== HexCer 18:2;O2/25:0;O ==

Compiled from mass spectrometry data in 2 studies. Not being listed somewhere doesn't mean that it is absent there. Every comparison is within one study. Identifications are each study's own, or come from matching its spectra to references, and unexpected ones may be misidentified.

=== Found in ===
superior frontal grey matter (Homo sapiens); 1 study
superior frontal white matter (Homo sapiens); 1 study
superior parietal grey matter (Homo sapiens); 1 study
superior parietal white matter (Homo sapiens); 1 study
dorsolateral prefrontal cortex (Homo sapiens); 1 study